Whole-cell proteome of human fibroblasts 8 hours after Sendai virus infection, compared with uninfected cells

Human fibroblasts were infected with Sendai virus, a negative-strand RNA virus of mice (Murine respirovirus), and whole-cell lysates taken 8 hours later were compared with uninfected cells. Sendai virus RNA is detected by the cytosolic sensors RIG-I and MDA5. These signal through the mitochondrial adaptor MAVS to activate IRF3 and NF-κB, which switch on interferon, chemokine and interferon-stimulated genes. The study set out to find signalling proteins that relocate within the cell during infection, and identified the transcriptional coactivators CRTC2 and CRTC3 as moving into the nucleus.

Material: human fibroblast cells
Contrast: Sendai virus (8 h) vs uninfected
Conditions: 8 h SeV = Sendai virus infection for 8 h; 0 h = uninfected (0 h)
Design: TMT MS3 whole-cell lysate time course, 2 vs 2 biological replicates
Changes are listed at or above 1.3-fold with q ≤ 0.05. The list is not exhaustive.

Of 7331 proteins tested, 197 were higher and 55 lower in “8 h SeV” than in “0 h”.

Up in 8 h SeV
symbol	organism	fold change	replicates agreeing	q
OASL	Homo sapiens	29-fold	2/2	2e-07
CCL5	Homo sapiens	23-fold	2/2	2e-07
IFIT3	Homo sapiens	14-fold	2/2	4e-07
IFIT2	Homo sapiens	13-fold	2/2	2e-07
F	Sendai virus	13-fold	2/2	3e-07
N	Sendai virus	12-fold	2/2	2e-07
IFIH1	Homo sapiens	11-fold	2/2	2e-07
HERC5	Homo sapiens	10-fold	2/2	2e-07
P/V/C	Sendai virus	9.7-fold	2/2	2e-07
OTUD1	Homo sapiens	8.5-fold	2/2	7e-05
IRF1	Homo sapiens	7.8-fold	2/2	1e-06
MX2	Homo sapiens	7.7-fold	2/2	3e-07
MX1	Homo sapiens	7.4-fold	2/2	4e-07
IFIT1	Homo sapiens	7.1-fold	2/2	4e-07
APOL6	Homo sapiens	6.5-fold	2/2	5e-07
RIGI	Homo sapiens	6.4-fold	2/2	4e-07
IFI44	Homo sapiens	6.3-fold	2/2	1e-06
IRAK2	Homo sapiens	6.3-fold	2/2	7e-06
PTX3	Homo sapiens	6.1-fold	2/2	4e-07
HERC6	Homo sapiens	6.1-fold	2/2	1e-06
HN	Sendai virus	6.1-fold	2/2	5e-07
GBP4	Homo sapiens	5.5-fold	2/2	1e-06
ISG15	Homo sapiens	5.4-fold	2/2	5e-07
SNPH	Homo sapiens	5.4-fold	2/2	4e-06
M	Sendai virus	4.7-fold	2/2	1e-06
EPSTI1	Homo sapiens	4.7-fold	2/2	5e-06
RNF149	Homo sapiens	4.5-fold	2/2	1e-06
LRRN3	Homo sapiens	4.5-fold	2/2	2e-06
ISG20	Homo sapiens	4.4-fold	2/2	1e-06
IL6	Homo sapiens	4.2-fold	2/2	1e-06
IFNB1	Homo sapiens	3.8-fold	2/2	6e-06
SDC4	Homo sapiens	3.8-fold	2/2	2e-06
ENC1	Homo sapiens	3.8-fold	2/2	2e-06
CFLAR	Homo sapiens	3.8-fold	2/2	3e-06
TRAF1	Homo sapiens	3.7-fold	2/2	2e-06
MT1X	Homo sapiens	3.6-fold	2/2	6e-06
DDX60L	Homo sapiens	3.5-fold	2/2	2e-06
TNFAIP3	Homo sapiens	3.4-fold	2/2	2e-06
PLEKHA4	Homo sapiens	3.4-fold	2/2	5e-06
TNFAIP2	Homo sapiens	3.3-fold	2/2	3e-06
B4GALT5	Homo sapiens	3.2-fold	2/2	1e-05
TENT5A	Homo sapiens	3.1-fold	2/2	5e-06
ETV3	Homo sapiens	3-fold	2/2	5e-05
DUSP1	Homo sapiens	3-fold	2/2	1e-05
IGFBP6	Homo sapiens	3-fold	2/2	7e-06
SECTM1	Homo sapiens	2.9-fold	2/2	2e-05
APOL2	Homo sapiens	2.8-fold	2/2	5e-06
SEMA3D	Homo sapiens	2.8-fold	2/2	6e-06
IL18	Homo sapiens	2.7-fold	2/2	9e-06
OAS1	Homo sapiens	2.7-fold	2/2	1e-05
JUN	Homo sapiens	2.6-fold	2/2	7e-06
ZNFX1	Homo sapiens	2.4-fold	2/2	1e-05
PARP14	Homo sapiens	2.4-fold	2/2	1e-05
NR4A3	Homo sapiens	2.4-fold	2/2	1e-05
PTGS2	Homo sapiens	2.4-fold	2/2	1e-05
ZFP36	Homo sapiens	2.4-fold	2/2	2e-05
KLF4	Homo sapiens	2.4-fold	2/2	6e-05
HIP1R	Homo sapiens	2.3-fold	2/2	1e-05
ADAMTS4	Homo sapiens	2.3-fold	2/2	1e-05
CSF1	Homo sapiens	2.3-fold	2/2	1e-05
EURL	Homo sapiens	2.3-fold	2/2	1e-05
ZFP36L2	Homo sapiens	2.2-fold	2/2	2e-05
MT1E	Homo sapiens	2.2-fold	2/2	0.0007
HELZ2	Homo sapiens	2.2-fold	2/2	2e-05
MCL1	Homo sapiens	2.2-fold	2/2	3e-05
NOCT	Homo sapiens	2.1-fold	2/2	7e-05
CCNB1	Homo sapiens	2.1-fold	2/2	2e-05
ZFP36L1	Homo sapiens	2.1-fold	2/2	2e-05
SQSTM1	Homo sapiens	2.1-fold	2/2	3e-05
ZC3HAV1	Homo sapiens	2.1-fold	2/2	3e-05
IRF2	Homo sapiens	2-fold	2/2	3e-05
PRSS23	Homo sapiens	2-fold	2/2	3e-05
GBP3	Homo sapiens	2-fold	2/2	3e-05
THEMIS2	Homo sapiens	2-fold	2/2	0.01
SOD2	Homo sapiens	2-fold	2/2	4e-05
JUNB	Homo sapiens	1.9-fold	2/2	5e-05
PIK3R3	Homo sapiens	1.9-fold	2/2	0.0002
ANGPTL2	Homo sapiens	1.9-fold	2/2	7e-05
SP110	Homo sapiens	1.9-fold	2/2	5e-05
ICAM1	Homo sapiens	1.9-fold	2/2	6e-05
CEBPB	Homo sapiens	1.8-fold	2/2	7e-05
TRIM14	Homo sapiens	1.8-fold	2/2	0.004
DTX3L	Homo sapiens	1.8-fold	2/2	8e-05
CD274	Homo sapiens	1.8-fold	2/2	8e-05
IRS2	Homo sapiens	1.8-fold	2/2	0.0002
TPRKB	Homo sapiens	1.8-fold	2/2	0.005
MT2A	Homo sapiens	1.8-fold	2/2	0.0001
NRP2	Homo sapiens	1.8-fold	2/2	0.0001
CKAP2	Homo sapiens	1.7-fold	2/2	0.0001
RBBP8	Homo sapiens	1.7-fold	2/2	0.0004
BLZF1	Homo sapiens	1.7-fold	2/2	0.0002
SERPINE1	Homo sapiens	1.7-fold	2/2	0.0002
SAMD9	Homo sapiens	1.7-fold	2/2	0.0002
TFPI2	Homo sapiens	1.7-fold	2/2	0.002
HLA-F	Homo sapiens	1.7-fold	2/2	0.0002
SP2	Homo sapiens	1.7-fold	2/2	0.0007
WARS1	Homo sapiens	1.7-fold	2/2	0.0002
XAF1	Homo sapiens	1.7-fold	2/2	0.0002
CCND1	Homo sapiens	1.7-fold	2/2	0.0003
TRIM22	Homo sapiens	1.7-fold	2/2	0.0002
GTSE1	Homo sapiens	1.6-fold	2/2	0.0003
PLSCR1	Homo sapiens	1.6-fold	2/2	0.0009
ELF1	Homo sapiens	1.6-fold	2/2	0.0002
ZC3H12C	Homo sapiens	1.6-fold	2/2	0.0002
GBP1	Homo sapiens	1.6-fold	2/2	0.0002
F13A1	Homo sapiens	1.6-fold	2/2	0.0008
SAMD9L	Homo sapiens	1.6-fold	2/2	0.0002
CCN3	Homo sapiens	1.6-fold	2/2	0.002
SOX13	Homo sapiens	1.6-fold	2/2	0.002
TNIP1	Homo sapiens	1.6-fold	2/2	0.0003
WASH6P	Homo sapiens	1.6-fold	2/2	0.0004
IRF9	Homo sapiens	1.6-fold	2/2	0.0003
SLC39A14	Homo sapiens	1.6-fold	2/2	0.0003
TMEM51	Homo sapiens	1.6-fold	2/2	0.002
PPP1R15A	Homo sapiens	1.5-fold	2/2	0.01
HLA-C	Homo sapiens	1.5-fold	2/2	0.0008
NUSAP1	Homo sapiens	1.5-fold	2/2	0.007
CCDC117	Homo sapiens	1.5-fold	2/2	0.0008
C1S	Homo sapiens	1.5-fold	2/2	0.0005
GYG1	Homo sapiens	1.5-fold	2/2	0.0005
TPX2	Homo sapiens	1.5-fold	2/2	0.0005
RELB	Homo sapiens	1.5-fold	2/2	0.0006
CDC20	Homo sapiens	1.5-fold	2/2	0.004
IFIT5	Homo sapiens	1.5-fold	2/2	0.0006
OAS3	Homo sapiens	1.5-fold	2/2	0.0006
TACC3	Homo sapiens	1.5-fold	2/2	0.0006
TGFBR1	Homo sapiens	1.5-fold	2/2	0.0008
KIFC1	Homo sapiens	1.5-fold	2/2	0.0007
MARCKSL1	Homo sapiens	1.5-fold	2/2	0.0007
REL	Homo sapiens	1.5-fold	2/2	0.001
AFAP1	Homo sapiens	1.5-fold	2/2	0.0008
ZFPM2	Homo sapiens	1.5-fold	2/2	0.0008
ENPP2	Homo sapiens	1.5-fold	2/2	0.003
SELENOS	Homo sapiens	1.5-fold	2/2	0.0008
RNF4	Homo sapiens	1.5-fold	2/2	0.02
POSTN	Homo sapiens	1.4-fold	2/2	0.008
TRIM26	Homo sapiens	1.4-fold	2/2	0.0009
TRIM21	Homo sapiens	1.4-fold	2/2	0.0009
FGF2	Homo sapiens	1.4-fold	2/2	0.0009
CENPF	Homo sapiens	1.4-fold	2/2	0.0009
LOXL3	Homo sapiens	1.4-fold	2/2	0.0009
LRIG3	Homo sapiens	1.4-fold	2/2	0.004
PRC1	Homo sapiens	1.4-fold	2/2	0.001
CDCA3	Homo sapiens	1.4-fold	2/2	0.001
TK1	Homo sapiens	1.4-fold	2/2	0.001
ILRUN	Homo sapiens	1.4-fold	2/2	0.02
IFI35	Homo sapiens	1.4-fold	2/2	0.001
HLA-E	Homo sapiens	1.4-fold	2/2	0.002
ZEB2	Homo sapiens	1.4-fold	2/2	0.001
NAV2	Homo sapiens	1.4-fold	2/2	0.001
NAB2	Homo sapiens	1.4-fold	2/2	0.001
PCGF5	Homo sapiens	1.4-fold	2/2	0.004
CCNA2	Homo sapiens	1.4-fold	2/2	0.001
UBE2L6	Homo sapiens	1.4-fold	2/2	0.001
FAM43A	Homo sapiens	1.4-fold	2/2	0.008
NFKBIA	Homo sapiens	1.4-fold	2/2	0.003
CAVIN2	Homo sapiens	1.4-fold	2/2	0.003
DDX60	Homo sapiens	1.4-fold	2/2	0.001
PLAUR	Homo sapiens	1.4-fold	2/2	0.001
BUB1	Homo sapiens	1.4-fold	2/2	0.001
TDRD7	Homo sapiens	1.4-fold	2/2	0.001
GAS7	Homo sapiens	1.4-fold	2/2	0.02
PTN	Homo sapiens	1.4-fold	2/2	0.002
KIF22	Homo sapiens	1.4-fold	2/2	0.002
PARP9	Homo sapiens	1.4-fold	2/2	0.002
TSC22D4	Homo sapiens	1.4-fold	2/2	0.007
PARP12	Homo sapiens	1.4-fold	2/2	0.002
REV3L	Homo sapiens	1.4-fold	2/2	0.004
RRM2	Homo sapiens	1.4-fold	2/2	0.002
PIMREG	Homo sapiens	1.4-fold	2/2	0.003
PRKD3	Homo sapiens	1.4-fold	2/2	0.006
BMPER	Homo sapiens	1.4-fold	2/2	0.007
ETS1	Homo sapiens	1.4-fold	2/2	0.03
FOSL1	Homo sapiens	1.3-fold	2/2	0.002
PDZRN3	Homo sapiens	1.3-fold	2/2	0.002
ACVR1	Homo sapiens	1.3-fold	2/2	0.003
CCNB2	Homo sapiens	1.3-fold	2/2	0.003
PARP10	Homo sapiens	1.3-fold	2/2	0.008
AGRN	Homo sapiens	1.3-fold	2/2	0.003
WDR25	Homo sapiens	1.3-fold	2/2	0.01
CENPE	Homo sapiens	1.3-fold	2/2	0.003
FOXM1	Homo sapiens	1.3-fold	2/2	0.007
MAFF	Homo sapiens	1.3-fold	2/2	0.02
BRIP1	Homo sapiens	1.3-fold	2/2	0.003
FBLN5	Homo sapiens	1.3-fold	2/2	0.01
CDCA5	Homo sapiens	1.3-fold	2/2	0.003
RND3	Homo sapiens	1.3-fold	2/2	0.003
CCPG1	Homo sapiens	1.3-fold	2/2	0.003
DNAJB5	Homo sapiens	1.3-fold	2/2	0.003
UBE2S	Homo sapiens	1.3-fold	2/2	0.004
SAMHD1	Homo sapiens	1.3-fold	2/2	0.004
UBE2J2	Homo sapiens	1.3-fold	2/2	0.006
AURKB	Homo sapiens	1.3-fold	2/2	0.006
ZBTB33	Homo sapiens	1.3-fold	2/2	0.006
TAX1BP1	Homo sapiens	1.3-fold	2/2	0.004
CRTC3	Homo sapiens	1.3-fold	2/2	0.004
RRAD	Homo sapiens	1.3-fold	2/2	0.004

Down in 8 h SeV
gene	fold change	replicates agreeing	q
NFKBIB	2.3-fold	2/2	0.003
IRF3	2.1-fold	2/2	2e-05
SEMA7A	2.1-fold	2/2	0.0001
ZFAND5	2-fold	2/2	0.0004
PDGFRA	1.8-fold	2/2	0.0001
TRAF6	1.8-fold	2/2	9e-05
MAVS	1.7-fold	2/2	0.0001
TXNIP	1.7-fold	2/2	0.0001
STC2	1.6-fold	2/2	0.002
SLC38A2	1.6-fold	2/2	0.0008
DCBLD2	1.6-fold	2/2	0.0003
ZNF770	1.6-fold	2/2	0.02
ZNF703	1.5-fold	2/2	0.002
ELL2	1.5-fold	2/2	0.001
ARID5B	1.5-fold	2/2	0.0005
NFKBIE	1.5-fold	2/2	0.01
AMIGO2	1.5-fold	2/2	0.0006
CCN2	1.5-fold	2/2	0.0007
MITF	1.5-fold	2/2	0.03
MID1IP1	1.5-fold	2/2	0.008
PCDH18	1.4-fold	2/2	0.002
CDC25C	1.4-fold	2/2	0.003
TSC22D3	1.4-fold	2/2	0.001
NUAK1	1.4-fold	2/2	0.003
THBS1	1.4-fold	2/2	0.001
TJAP1	1.4-fold	2/2	0.001
SORT1	1.4-fold	2/2	0.003
PDCD4	1.4-fold	2/2	0.006
TBKBP1	1.4-fold	2/2	0.01
USP22	1.4-fold	2/2	0.008
DKK1	1.4-fold	2/2	0.02
ID1	1.4-fold	2/2	0.003
COL1A1	1.4-fold	2/2	0.002
HOXC11	1.4-fold	2/2	0.003
ADAMTS1	1.4-fold	2/2	0.002
PTPRS	1.4-fold	2/2	0.003
ATG4C	1.4-fold	2/2	0.003
SCD	1.4-fold	2/2	0.01
AZI2	1.3-fold	2/2	0.006
FBH1	1.3-fold	2/2	0.02
SPRYD3	1.3-fold	2/2	0.003
PLAT	1.3-fold	2/2	0.003
MTO1	1.3-fold	2/2	0.003
FRMD6	1.3-fold	2/2	0.003
TNIP2	1.3-fold	2/2	0.007
GATA2	1.3-fold	2/2	0.02
MFF	1.3-fold	2/2	0.01
TBX2	1.3-fold	2/2	0.008
COL1A2	1.3-fold	2/2	0.003
TRAF2	1.3-fold	2/2	0.003
JAG1	1.3-fold	2/2	0.003
ANGPT1	1.3-fold	2/2	0.007
SDC2	1.3-fold	2/2	0.004
RFLNB	1.3-fold	2/2	0.004
PNMA1	1.3-fold	2/2	0.01

The strongest increases are Sendai virus proteins (F, N, P/V/C, HN, M) and classic interferon-stimulated or virus-induced host proteins: OASL, the IFITs, MX1, MX2, ISG15, HERC5, RIG-I and MDA5 (IFIH1), together with the chemokine CCL5 and the transcription factor IRF1. Among the decreases are IRF3, MAVS, TRAF6 and the NF-κB inhibitors NFKBIB and NFKBIE. Falls in these signalling components fit their known turnover once the antiviral pathway is activated.